Tc00.1047053510421.210 – JAB1/MPN/MOV34 metalloenzyme domain-containing protein in Trypanosoma cruzi

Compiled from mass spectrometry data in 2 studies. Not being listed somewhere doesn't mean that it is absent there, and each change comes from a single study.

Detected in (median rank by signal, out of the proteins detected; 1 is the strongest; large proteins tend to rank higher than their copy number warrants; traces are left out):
- epimastigotes  rank 1200 of 7500 (1 study)
- cultured cells  rank 690 of 1900 (1 study)
- amastigotes  rank 1200 of 4700 (1 study)
- cultured cells  rank 980 of 1900 (1 study)
- trypomastigotes  rank 1500 of 3400 (1 study)